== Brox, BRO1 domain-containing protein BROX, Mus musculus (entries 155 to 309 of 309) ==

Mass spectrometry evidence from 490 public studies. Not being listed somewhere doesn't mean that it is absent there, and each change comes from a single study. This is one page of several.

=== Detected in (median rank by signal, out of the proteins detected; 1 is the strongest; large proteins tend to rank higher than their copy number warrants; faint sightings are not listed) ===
peritoneal exudate cells; rank 2500 of 4700 (1 study)
brain endothelial cells; rank 2600 of 5500 (3 studies, 2600 to 2700)
striatum; rank 2700 of 5700 (7 studies, 1200 to 3100)
C2C12 myotubes; rank 2500 of 4700 (2 studies, 1300 to 3600)
T-cell blasts; rank 2300 of 4100 (1 study)
dentate gyrus; rank 2500 of 4700 (1 study)
Th2 cells; rank 3100 of 7200 (2 studies, 2300 to 3900)
pre-B cells; rank 2000 of 3100 (1 study)
large intestine; rank 3200 of 7300 (1 study)
Hoxb8-derived neutrophils; rank 2300 of 3900 (1 study)
aorta; rank 2400 of 4200 (2 studies, 2100 to 2700)
hippocampus; rank 2600 of 5000 (28 studies, middle half 2100 to 3000)
retina; rank 2900 of 5900 (6 studies, 1400 to 4800)
leukemia stem cells; rank 2900 of 6100 (2 studies, 2000 to 3900)
B cells; rank 3100 of 6800 (2 studies, 2800 to 3400)
hepatocytes; rank 3200 of 7100 (2 studies, 2200 to 4100)
gastrocnemius muscle; rank 2400 of 4100 (3 studies, 2200 to 2400)
natural killer cells; rank 2600 of 4600 (2 studies, 2000 to 3200)
intestinal epithelial cells; rank 3300 of 7300 (1 study)
lung; rank 3100 of 6300 (13 studies, middle half 2600 to 3600)
embryonic stem cells; rank 2800 of 5200 (19 studies, middle half 2400 to 3000)
heart; rank 2700 of 4800 (13 studies, middle half 2100 to 3200)
CLU177 cells; rank 2500 of 4100 (1 study)
intestinal organoids; rank 2800 of 5300 (2 studies, 2500 to 3200)
MIN6 cells; rank 3600 of 8300 (1 study)
mesangial cells; rank 2300 of 3500 (1 study)
midbrain; rank 2800 of 5100 (1 study)
immortalized macrophages; rank 2800 of 4900 (1 study)
bone marrow pro/pre-B cells; rank 2500 of 4200 (1 study)
retinal progenitor cells; rank 2700 of 4700 (1 study)
dentate gyrus granule cell layer; rank 2400 of 3700 (1 study)
small intestine epithelium; rank 2600 of 4200 (2 studies, 2300 to 2800)
round spermatids; rank 3100 of 6100 (2 studies, 3000 to 3100)
heart left ventricle; rank 2700 of 4600 (4 studies, 1800 to 3000)
epididymal white adipose tissue; rank 3000 of 5500 (4 studies, 2000 to 3300)
cytotoxic T cells; rank 3200 of 6600 (5 studies, 2600 to 3600)
preMegE bone marrow progenitors; rank 2600 of 4200 (1 study)
reprogrammed hepatocytes; rank 2500 of 3800 (1 study)
glomerular endothelial cells; rank 2600 of 4000 (1 study)
kidney; rank 3200 of 6000 (13 studies, middle half 2600 to 3500)
anterior presomitic mesoderm; rank 3500 of 7500 (1 study)
kidney glomerulus; rank 3800 of 8800 (1 study)
nucleus accumbens; rank 3000 of 5400 (1 study)
spermatogonia; rank 3200 of 5900 (2 studies, 3100 to 3200)
hematopoietic progenitor cells; rank 3300 of 6600 (1 study)
subcutaneous white adipose tissue; rank 3400 of 6900 (2 studies)
blood progenitor cells; rank 3700 of 8300 (1 study)
brown adipose tissue; rank 3000 of 5300 (6 studies, 2600 to 3800)
colon epithelial cells; rank 3200 of 5800 (4 studies, 2500 to 4100)
T cells; rank 3400 of 6800 (2 studies, 3300 to 3600)
intestine; rank 3600 of 7600 (3 studies, 2200 to 4100)
posterior presomitic mesoderm; rank 3600 of 7400 (1 study)
soleus muscle; rank 2900 of 4800 (3 studies, 2200 to 2900)
liver; rank 3300 of 5900 (41 studies, middle half 2700 to 3400)
somites; rank 3700 of 7500 (1 study)
cortex; rank 3200 of 5400 (2 studies, 2900 to 3400)
neural stem cells; rank 2700 of 4000 (3 studies, 940 to 3500)
small cell lung cancer cells; rank 3300 of 5700 (1 study)
preCFU-E bone marrow progenitors; rank 2900 of 4400 (1 study)
Hoxb8 progenitor cells; rank 3000 of 4800 (1 study)
spleen B cells; rank 3400 of 5900 (2 studies, 3200 to 3500)
circle of Willis; rank 2800 of 4000 (1 study)
activated B cells; rank 3900 of 7800 (2 studies, 3800 to 4000)
bone marrow monocytes; rank 2800 of 4100 (1 study)
cecum; rank 2900 of 4200 (1 study)
small intestine; rank 3500 of 6000 (2 studies, 3300 to 3600)
skeletal muscle; rank 3000 of 4600 (5 studies, 2300 to 3900)
kidney tubules; rank 3600 of 6600 (1 study)
liver-recruited macrophages; rank 3100 of 4600 (1 study)
AML cells; rank 3400 of 5600 (1 study)
E0771 cells; rank 3600 of 6000 (1 study)
neural retina; rank 3600 of 6200 (2 studies, 3600 to 3700)
pancreas; rank 4000 of 7400 (2 studies, 3700 to 4300)
adipose tissue; rank 3800 of 6500 (1 study)
cardiac outflow tract; rank 3700 of 6200 (1 study)
activated splenocytes; rank 3300 of 5000 (1 study)
head; rank 3600 of 5800 (1 study)
blood myeloid cells; rank 3700 of 6000 (1 study)
Th17 cells; rank 3700 of 6000 (1 study)
gastruloids; rank 3400 of 5000 (1 study)
ovary; rank 4100 of 6900 (2 studies, 2800 to 5400)
forearm bone; rank 4000 of 6400 (1 study)
gonadal adipose tissue; rank 4300 of 6400 (1 study)

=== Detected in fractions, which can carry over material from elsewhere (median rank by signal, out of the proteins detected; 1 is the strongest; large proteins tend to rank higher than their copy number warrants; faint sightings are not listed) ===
dermal microvascular endothelial cells, extracellular vesicles; rank 340 of 3300 (1 study)
T-cell blasts, exosomes; rank 330 of 3100 (1 study)
B16-F1R2 cells, extracellular vesicles; rank 300 of 1500 (1 study)
B16-F10 cells, extracellular vesicles; rank 330 of 1400 (2 studies, 310 to 360)
B16-F1 cells, extracellular vesicles; rank 370 of 1500 (1 study)
cytotoxic T cells, extracellular vesicles; rank 420 of 1500 (1 study)
bone marrow-derived macrophages, phagosomes; rank 530 of 2100 (1 study)
brain and spinal cord, myelin; rank 790 of 4400 (1 study)
T-cell blasts, T-cell immunological synaptosomes; rank 700 of 3300 (1 study)
cortical neuron neurites, neurites; rank 880 of 4500 (1 study)
bone marrow, cytoplasm; rank 1200 of 7300 (1 study)
cortical cultures, culture medium (Mus musculus with Human alphaherpesvirus 1); rank 740 of 2600 (1 study)
cortical cultures, culture medium; rank 740 of 2500 (1 study)
mesothelial cells, cytosol; rank 1000 of 4200 (1 study)
hippocampus, cytosol; rank 1500 of 7800 (1 study)
cerebral cortex, cytosol; rank 1800 of 8200 (1 study)
C2C12 cells, cytoplasm; rank 1700 of 6900 (1 study)
brain microvessels, microvascular fragments; rank 2700 of 9100 (1 study)

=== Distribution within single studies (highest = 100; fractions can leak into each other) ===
thymus 100, lung 69, spleen 40
4-cell embryo 100, late 2-cell embryo 88, 8-cell embryo 87, morula 86, down to blastocyst 41
cultured microglia 100, microglia 54, BV-2 cells 34
spleen 100, brain 93, stomach 83, large intestine 79, down to liver 38
sciatic nerve 100, dorsal root ganglion 49, dorsal spinal cord 34, paw skin 23
fractions of neural stem cells: cytosol 100, whole 52, nucleus 10
fractions of 4T1 cells: small extracellular vesicles 100, large extracellular vesicles 21, motile vesicles 18, 2800 g pellet 11, down to blebbisomes 11

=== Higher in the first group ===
low-quality vs standard-quality feeder layer, medium at 16 h [conditioned medium of lethally irradiated mouse 3T3-J2 fibroblast feeder cells]: 4.3× (n=3)
TLR9 ligand added vs none, in wild-type B cells stimulated with anti-IgM and anti-CD40 [splenic CD23+ B cells from mice, purified and stimulated in vitro]: 1.5× (n=4)
TLR9 ligand added vs none, in Rock1 knockout B cells stimulated with anti-IgM and anti-CD40 [splenic CD23+ B cells from mice, purified and stimulated in vitro]: 1.5× (n=4)
diet-induced obesity (high-fat diet) vs normal chow control [brown adipose tissue of adult male C57BL/6J mice]: 1.6× (n=6)
Beng50 vs untreated, wild-type cells [cultured mouse cells with wild-type ZNG1]: 1.7× (n=4)
untreated culture for 12 h vs 0 h [cultured early preimplantation embryos of mice]: 1.7× (n=2)
Ctu1 knockout vs control, both with 50 nM rapamycin [mouse EPP2 pancreatic cancer cells with doxycycline-induced Cas9]: 1.5× (n=5)
Elp3 knockout vs control, both with 50 nM rapamycin [mouse EPP2 pancreatic cancer cells with doxycycline-induced Cas9]: 1.6× (n=5)
50 nM rapamycin (40 h) vs DMSO in Ctu1 knockout cells [mouse EPP2 pancreatic cancer cells with doxycycline-induced Cas9]: 1.6× (n=5)
50 nM rapamycin (40 h) vs DMSO in Elp3 knockout cells [mouse EPP2 pancreatic cancer cells with doxycycline-induced Cas9]: 1.6× (n=5)
Rbm20-R636Q homozygous (DCM) vs wild type, both given PBS [hearts of mice]: 1.4× (n=4)
day 4 neutrophils vs day 0 progenitors, control cells [neutrophils differentiated from mouse Hoxb8 cells for 4 days vs mouse Hoxb8 cell-derived progenitors, before differentiation]: 1.6× (n=3)
differentiated enterocyte-like state (Wnt inhibition with IWP-2) vs crypt-like state (Wnt stimulation with CHIR99021) [mini-gut organoids grown from mouse Lgr5+ intestinal stem cells in Matrigel]: 1.7× (n=3)
differentiated (Wnt inhibition, IWP-2) vs crypt-like (Wnt stimulation, CHIR99021) [mini-gut organoids grown in Matrigel from mouse Lgr5+ intestinal stem cells]: 1.6× (n=3)
young plasma sEV injection vs PBS injection [kidney of 21-month-old male C57BL/6J mice]: 1.4× (n=4)
hepatocyte-specific Atg7 knockout vs control [cytoplasmic fraction of livers from 3-month-old C57BL/6 mice]: 2×
hepatocyte Atg7 knockout with p62 S351A vs control [cytoplasmic fraction of livers from 3-month-old C57BL/6 mice]: 1.6×
IgE, IL-4 and IL-33 vs untreated [cultured primary mouse mast cells]: 1.5× (n=4)
E15.5 vs E14 [neocortex lysate of CD-1 mice]: 2.2× (n=3)
postnatal day 5 vs day 2 [oocytes isolated from mouse ovaries]: 3.1× (n=6)
Mov10l1 conditional knockout vs littermate control [testes of adult mice]: 1.7× (n=5)

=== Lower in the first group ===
activated vs naive [primary B cells from mouse lymph nodes]: 1.6× (n=3)
anti-IgM + anti-CD40 (40 h) vs naive [B cells purified from lymph nodes of adult C57BL/6 mice]: 1.7× (n=3)
4 weeks vs 1 week of age [brain of C57BL/6J mice]: 2.4× (n=9)
CYLD-deficient vs wild-type, day 4 of reprogramming [mouse embryonic fibroblasts and early iPSC colonies during reprogramming with Yamanaka factors]: 1.9× (n=3)
2iL to serum/LIF for 7 days vs 2iL [mouse E14Tg2a embryonic stem cells]: 1.7× (n=3)
zygotene vs leptotene spermatocytes [sorted male germ cells from mouse testis]: 2× (n=3)

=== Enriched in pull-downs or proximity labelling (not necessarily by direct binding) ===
10 µM sterculic acid vs vehicle, no LPS [streptavidin pull-downs of biotin-tetrazine clicked proteins from mouse DC2.4 dendritic cells]: 3× (n=3)
10 µM sterculic acid vs vehicle, both after 100 ng/mL LPS for 24 h [streptavidin pull-downs of biotin-tetrazine clicked proteins from mouse DC2.4 dendritic cells]: 3× (n=3)
TurboID pull-down vs general negative control [TurboID streptavidin pull-downs from mouse embryonic fibroblast cells]: 2.6× (n=5)
TMEM192-3xHA anti-HA LysoIP vs untagged background, cells without human APOE [anti-HA lysosome immunoprecipitates from mouse Neuro-2a neuroblastoma cells]: 74× (n=3)
TMEM192-3xHA anti-HA LysoIP vs untagged background, cells expressing human APOE3 [anti-HA lysosome immunoprecipitates from mouse Neuro-2a neuroblastoma cells]: 110× (n=3)
TMEM192-3xHA anti-HA LysoIP vs untagged background, cells expressing human APOE4 [anti-HA lysosome immunoprecipitates from mouse Neuro-2a neuroblastoma cells]: 42× (n=3)

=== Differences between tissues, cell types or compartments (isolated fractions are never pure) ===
MoVes vs small EVs [extracellular vesicles from mouse 4T1 breast cancer cells]: 5× lower (n=3)
brain capillary fraction vs whole brain lysate [Mus musculus]: 4.8× lower (n=4)
kidney vs brain [Mus musculus]: 1.7× lower (n=2)
kidney vs liver, ZT7 [Mus musculus nuclear extract]: 1.6× lower (n=3)
left atrium vs left ventricle [heart tissue of mice]: 3.6× higher (n=3)
liver vs brain [Mus musculus]: 1.5× lower (n=2)
nucleus vs whole cell input [mouse neural stem cells]: 4.9× lower (n=4)
nucleus vs cytosol [mouse neural stem cells]: 8.2× lower (n=4)
right atrium vs right ventricle [heart tissue of mice]: 1.8× higher (n=3)
TIS vs parental cell lysate [Mus musculus T-cell blasts]: 12× higher (n=3)
exosomes vs parental cell lysate [Mus musculus T-cell blasts]: 59× higher (n=3)
TIS vs parental cell lysate [Mus musculus T-cell blasts]: 18× higher (n=3)
exosomes vs parental cell lysate [Mus musculus T-cell blasts]: 15× higher (n=3)
thymus vs spleen [Mus musculus]: 2.1× higher (n=3)